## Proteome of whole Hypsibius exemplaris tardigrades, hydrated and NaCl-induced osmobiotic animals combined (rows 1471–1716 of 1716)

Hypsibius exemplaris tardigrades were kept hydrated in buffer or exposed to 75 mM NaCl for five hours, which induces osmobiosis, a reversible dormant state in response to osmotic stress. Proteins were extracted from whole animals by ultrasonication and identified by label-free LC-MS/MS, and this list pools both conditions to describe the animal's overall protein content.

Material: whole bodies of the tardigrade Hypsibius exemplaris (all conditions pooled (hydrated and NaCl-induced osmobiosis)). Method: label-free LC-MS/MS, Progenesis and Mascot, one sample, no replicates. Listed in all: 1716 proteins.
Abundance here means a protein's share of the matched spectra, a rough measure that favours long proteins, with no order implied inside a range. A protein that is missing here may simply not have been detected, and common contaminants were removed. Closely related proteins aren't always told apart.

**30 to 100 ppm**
  BV898_00168 – Putative UPF0587 protein C1orf123-like protein
  BV898_00319 – Putative SH3 domain-containing kinase-binding protein 1
  BV898_00382 – Reticulon-like protein
  BV898_00416 – Putative Carboxypeptidase N subunit 2
  BV898_00506 – Putative Acidic leucine-rich nuclear phosphoprotein 32 family member A
  BV898_00604 – Chitin-binding type-2 domain-containing protein
  BV898_00619 – Putative Apolipoprotein D
  BV898_00717 – Tubulin-specific chaperone A
  BV898_00747 – C-type lectin domain-containing protein
  BV898_00844 – DNA topoisomerase (ATP-hydrolyzing)
  BV898_00940 – Putative dCTP pyrophosphatase 1
  BV898_01045 – Putative Peptide-N(4)-(N-acetyl-beta-glucosaminyl)asparagine amidase
  BV898_01071 – HYPK_UBA domain-containing protein
  BV898_01149 – Ig-like domain-containing protein
  BV898_01167 – Putative NADH dehydrogenase [ubiquinone] 1 beta subcomplex subunit 8, mitochondrial
  BV898_01235 – SUEL-type lectin domain-containing protein
  BV898_01279 – DNA-directed RNA polymerase subunit beta
  BV898_01331 – F0F1 ATP synthase subunit alpha
  BV898_01332 – Basement membrane proteoglycan
  BV898_01546 – Putative Tumor p63-regulated 1-like protein
  BV898_01574 – Transmembrane emp24 domain-containing protein 9
  BV898_01582 – Serine palmitoyltransferase 2
  BV898_01653 – Torsin-1A
  BV898_01719 – NADH dehydrogenase [ubiquinone] 1 alpha subcomplex subunit 2
  BV898_01760 – Long-chain-fatty-acid--CoA ligase ACSBG2
  BV898_01813 – Late endosomal/lysosomal adaptor and MAPK and MTOR activator 5
  BV898_01814 – Glucose dehydrogenase (FAD,quinone)
  BV898_01827 – Peroxiredoxin-1
  BV898_01845 – Superoxide dismutase
  BV898_01857 – Ras-related protein Rab-43
  BV898_02208 – Cytochrome b-c1 complex subunit 6
  BV898_02255 – DnaJ-like protein subfamily B member 11
  BV898_02282 – Acyl-CoA dehydrogenase family member 11
  BV898_02285 – Metastasis-associated protein MTA3
  BV898_02336 – Nitrilase and fragile histidine triad fusion protein NitFhit
  BV898_02362 – Uridine phosphorylase 2
  BV898_02418 – Solute carrier family 26 member 6
  BV898_02439 – Transportin-1
  BV898_02445 – NADH dehydrogenase [ubiquinone] 1 alpha subcomplex subunit 13
  BV898_02525 – Putative Glutaredoxin-related protein 5, mitochondrial
  BV898_02577 – LysM domain-containing protein
  BV898_02588 – Cysteine and histidine-rich domain-containing protein 1
  BV898_02636 – Eukaryotic translation initiation factor 5B
  BV898_02703 – 39S ribosomal protein L38, mitochondrial
  BV898_02716 – Velvet domain-containing protein
  BV898_02733 – Putative low-specificity L-threonine aldolase 2
  BV898_02833 – 12-oxophytodienoate reductase 1
  BV898_02876 – Non-specific serine/threonine protein kinase
  BV898_02894 – Glycine N-acyltransferase-like protein
  BV898_02912 – Putative Carboxypeptidase N subunit 2
  BV898_02948 – Peptidyl-prolyl cis-trans isomerase
  BV898_02957 – Protein MEMO1
  BV898_03113 – Protein groucho-2
  BV898_03138 – Xanthine dehydrogenase
  BV898_03224 – HYR domain-containing protein
  BV898_03230 – DBH-like monooxygenase protein 1-like protein
  BV898_03277 – Maleylacetoacetate isomerase
  BV898_03283 – Putative Plasma kallikrein
  BV898_03299 – CUB domain-containing protein
  BV898_03303 – BZIP domain-containing protein
  BV898_03323 – ATPase ASNA1 homolog
  BV898_03344 – Putative Nuclear transcription factor Y subunit gamma
  BV898_03348 – Kynurenine formamidase
  BV898_03393 – Putative Sulfotransferase family cytosolic 1B member 1
  BV898_03400 – Putative Sortilin-related receptor
  BV898_03447 – CSN12-like protein
  BV898_03454 – Aromatic-L-amino-acid decarboxylase
  BV898_03477 – HMG box domain-containing protein
  BV898_03573 – Protein SOGA3
  BV898_03602 – Vesicle transport protein
  BV898_03728 – Tartrate-resistant acid phosphatase type 5
  BV898_03788 – WASH_WAHD domain-containing protein
  BV898_03829 – NADH dehydrogenase [ubiquinone] 1 beta subcomplex subunit 9
  BV898_04040 – SAP domain-containing protein
  BV898_04064 – Putative Peroxisomal N(1)-acetyl-spermine/spermidine oxidase
  BV898_04091 – Alpha-carbonic anhydrase domain-containing protein
  BV898_04132 – Dehydrogenase/reductase SDR family member 1
  BV898_04144 – Regulator of microtubule dynamics protein 1
  BV898_04268 – Clustered mitochondria protein-like protein
  BV898_04483 – Serine/threonine protein phosphatase 2A regulatory subunit
  BV898_04578 – Guanine nucleotide exchange factor MSS4
  BV898_04579 – ZP domain-containing protein
  BV898_04624 – Ras-related protein O-RAL
  BV898_04648 – RRM domain-containing protein
  BV898_04687 – DnaJ-like protein subfamily A member 2
  BV898_04792 – Putative Cytochrome P450 18a1
  BV898_04909 – Putative Far upstream element-binding protein 3
  BV898_04915 – Putative Spartin
  BV898_04967 – Dpy-30 domain-containing protein
  BV898_05016 – Fe2OG dioxygenase domain-containing protein
  BV898_05093 – Putative Hypoxanthine-guanine phosphoribosyltransferase
  BV898_05106 – Spermine oxidase
  BV898_05122 – FMN_red domain-containing protein
  BV898_05260 – DnaJ-like protein subfamily C member 3
  BV898_05265 – Magnesium transporter protein 1
  BV898_05266 – Putative Neuferricin
  BV898_05324 – Nose resistant to fluoxetine protein 6
  BV898_05332 – G_PROTEIN_RECEP_F1_2 domain-containing protein
  BV898_05532 – Ragulator complex protein LAMTOR1
  BV898_05605 – Putative Nucleolar and coiled-body phosphoprotein 1
  BV898_05653 – Ig-like domain-containing protein
  BV898_05799 – Ras-related C3 botulinum toxin substrate 1
  BV898_05829 – UBX domain-containing protein
  BV898_05840 – Mannose-1-phosphate guanyltransferase alpha-B
  BV898_05892 – Cubilin
  BV898_06137 – Sialate O-acetylesterase
  BV898_06138 – Sialate O-acetylesterase
  BV898_06180 – Metalloendopeptidase
  BV898_06209 – Quinone oxidoreductase
  BV898_06218 – Acyl-coenzyme A thioesterase 9, mitochondrial
  BV898_06308 – Putative maltose O-acetyltransferase
  BV898_06339 – Vacuolar protein sorting-associated protein 26B
  BV898_06425 – Tyrosine--tRNA ligase
  BV898_06506 – DUF4419 domain-containing protein
  BV898_06565 – Dystrophin
  BV898_06614 – Putative Vesicle-associated membrane protein 2
  BV898_06624 – Transcriptional enhancer factor TEF-1
  BV898_06685 – Manganese-transporting ATPase 13A1
  BV898_06791 – Uncharacterized protein
  BV898_06812 – Signal transducing adapter molecule 2
  BV898_06831 – Inositol polyphosphate 1-phosphatase
  BV898_06849 – Intersectin-2
  BV898_06870 – Endo/exonuclease/phosphatase domain-containing protein
  BV898_06953 – Golgi reassembly-stacking protein 2
  BV898_07080 – Major facilitator superfamily domain-containing protein 6
  BV898_07209 – AP-2 complex subunit mu
  BV898_07499 – ADP-ribosylation factor GTPase-activating protein 2
  BV898_07524 – TIR domain-containing protein
  BV898_07597 – Cystatin domain-containing protein
  BV898_07635 – Otopetrin-2
  BV898_07662 – Eukaryotic translation initiation factor 5
  BV898_07725 – Probable cytosolic iron-sulfur protein assembly protein CIAO1 homolog
  BV898_07800 – Putative Equilibrative nucleoside transporter 1
  BV898_08162 – Chitin-binding type-2 domain-containing protein
  BV898_08305 – RRM domain-containing protein
  BV898_08375 – Angiotensin-converting enzyme
  BV898_08462 – Putative Pyrazinamidase/nicotinamidase
  BV898_08470 – Canalicular multispecific organic anion transporter 2
  BV898_08522 – Phosphoinositide phospholipase C
  BV898_08637 – Translocation protein SEC63-like protein
  BV898_08640 – IST1 homolog
  BV898_08656 – Putative Polyadenylate-binding protein 2
  BV898_08781 – Galactose-1-phosphate uridylyltransferase
  BV898_08806 – Peptidylprolyl isomerase
  BV898_08837 – Sphingosine-1-phosphate lyase
  BV898_08960 – Putative Malate dehydrogenase
  BV898_08965 – Putative Arylacetamide deacetylase
  BV898_09014 – Cytochrome P450 2J6
  BV898_09430 – Superoxide dismutase
  BV898_09590 – Diacylglycerol kinase
  BV898_09667 – UPF0390 protein
  BV898_09773 – Cystatin domain-containing protein
  BV898_09940 – Putative Carbonyl reductase
  BV898_09943 – Nodal modulator 3
  BV898_10041 – UDP-glucuronosyltransferase
  BV898_10065 – Acidic mammalian chitinase
  BV898_10078 – Kynurenine formamidase
  BV898_10184 – Leucine carboxyl methyltransferase 1
  BV898_10213 – Carbonyl reductase (NADPH)
  BV898_10244 – Putative Glutathione S-transferase 1
  BV898_10472 – Choline O-acetyltransferase
  BV898_10479 – Mitochondrial import inner membrane translocase subunit TIM44
  BV898_10490 – Neprilysin
  BV898_10543 – Ubiquitin carboxyl-terminal hydrolase 7
  BV898_10561 – Putative Vesicle-associated membrane protein 2
  BV898_10641 – Exportin-2
  BV898_10700 – Vacuolar protein sorting-associated protein 35
  BV898_10706 – Golgi resident protein GCP60
  BV898_10961 – Acidic amino acid decarboxylase GADL1
  BV898_10965 – Putative beta-arrestin
  BV898_10977 – Putative Tumor suppressor p53-binding protein 1
  BV898_11162 – Carcinine
  BV898_11312 – Peptidyl-glycine alpha-amidating monooxygenase
  BV898_11369 – Archease domain-containing protein
  BV898_11378 – Proline dehydrogenase
  BV898_11662 – Putative DNA repair protein XRCC1
  BV898_11668 – THO complex subunit 2
  BV898_11686 – Putative Heterochromatin-associated protein MENT
  BV898_11693 – Putative Thioredoxin-related transmembrane protein 1
  BV898_11891 – Putative Transmembrane emp24 domain-containing protein 1
  BV898_11897 – Dehydrogenase/reductase SDR family member 11
  BV898_11900 – Secreted protein
  BV898_11982 – N-acetyltransferase domain-containing protein
  BV898_12228 – Putative Aquaporin-4
  BV898_12248 – Glycine N-acyltransferase-like protein
  BV898_12266 – Aldo-keto reductase family 1 member C23-like protein
  BV898_12474 – 39S ribosomal protein L17, mitochondrial
  BV898_12560 – Polypeptide N-acetylgalactosaminyltransferase
  BV898_12649 – Putative Trimeric intracellular cation channel type B
  BV898_12674 – Amidophosphoribosyltransferase
  BV898_12806 – 4a-hydroxytetrahydrobiopterin dehydratase
  BV898_12870 – Basic tail protein
  BV898_12929 – Mitogen-activated protein kinase
  BV898_13012 – Carotenoid isomerooxygenase
  BV898_13050 – Dehydrogenase/reductase SDR family member 11
  BV898_13081 – Putative DBH-like monooxygenase protein 1
  BV898_13141 – Cytochrome P450 2U1
  BV898_13380 – Secreted protein
  BV898_13424 – Uncharacterized protein
  BV898_13536 – Phosphoribosylformylglycinamidine synthase
  BV898_13538 – Nudix hydrolase domain-containing protein
  BV898_13623 – Fasciclin-1
  BV898_13658 – Dynamin-1-like protein
  BV898_13771 – Sarcoplasmic calcium-binding protein 1
  BV898_13802 – RRM domain-containing protein
  BV898_14019 – F-box/LRR-repeat protein 20
  BV898_14146 – DUF362 domain-containing protein
  BV898_14161 – Origin recognition complex subunit 1
  BV898_14260 – Phosphatidate cytidylyltransferase
  BV898_14289 – Glutaminyl-peptide cyclotransferase
  BV898_14294 – Hydroxymethylglutaryl-CoA synthase
  BV898_20131 – Long-chain-fatty-acid--CoA ligase 5
  SRP54 – Signal recognition particle 54 kDa protein

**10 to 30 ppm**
  BV898_00035 – Titin
  BV898_00441 – Histone deacetylase 6
  BV898_00916 – Huntingtin-interacting protein 1
  BV898_01447 – Secreted protein
  BV898_01593 – Putative U2 small nuclear ribonucleoprotein B
  BV898_02521 – Arginine kinase
  BV898_04289 – Transcriptional repressor CTCF
  BV898_04863 – AP-3 complex subunit delta-1
  BV898_05722 – PITH domain-containing protein 1
  BV898_06422 – Fibroblast growth factor receptor 2
  BV898_06523 – Putative Neuroligin-1
  BV898_06535 – Cytokine-like nuclear factor N-PAC
  BV898_07031 – Small integral membrane protein 20
  BV898_07357 – Polypeptide N-acetylgalactosaminyltransferase
  BV898_07447 – Acidic mammalian chitinase
  BV898_07479 – Symplekin
  BV898_07646 – HMA domain-containing protein
  BV898_08546 – Lipoprotein
  BV898_08651 – Putative Glucose-induced degradation protein 8-like protein
  BV898_09154 – Tyrosine decarboxylase
  BV898_09191 – Putative Transmembrane protein 33
  BV898_09576 – Fatty-acid amide hydrolase 2
  BV898_09693 – 2-(3-amino-3-carboxypropyl)histidine synthase subunit 2
  BV898_09775 – Putative Transmembrane protease serine 6
  BV898_10122 – Elongator complex protein 2
  BV898_10408 – Glycylpeptide N-tetradecanoyltransferase
  BV898_10542 – Mannose-P-dolichol utilization defect 1 protein-like protein
  BV898_10733 – L-threonine ammonia-lyase
  BV898_11406 – Glutaminase
  BV898_11466 – Peroxiredoxin-4
  BV898_12497 – Putative Prosaposin
  BV898_13110 – Putative Charged multivesicular body protein 2b
  BV898_13726 – Protein import into mitochondrial inner membrane